Streptomyces coelicolor SCO1676 (Peptidase)

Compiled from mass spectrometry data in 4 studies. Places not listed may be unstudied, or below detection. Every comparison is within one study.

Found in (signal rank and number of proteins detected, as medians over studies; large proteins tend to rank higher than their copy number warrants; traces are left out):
cultured cells — rank 370 of 1900 (4 studies, 210 to 550)

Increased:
mycelium of Streptomyces coelicolor M1152 from batch fermentations; 65 h vs 33 h after inoculation (after vs before phosphate depletion): 1.6× (n=3)
Streptomyces coelicolor colonies grown on SFM agar; strain 2H1A vs wild type: 1.6× (n=3)
Streptomyces coelicolor colonies grown on SFM agar; strain 2H1I vs wild type: 2.3× (n=3)
Streptomyces coelicolor colonies grown on SFM agar; strain 8H1B vs wild type: 1.8× (n=3)
Streptomyces coelicolor colonies grown on SFM agar; strain 9H1A vs wild type: 2.3× (n=3)
Streptomyces coelicolor colonies grown on SFM agar; strain 9H1B vs wild type: 1.7× (n=3)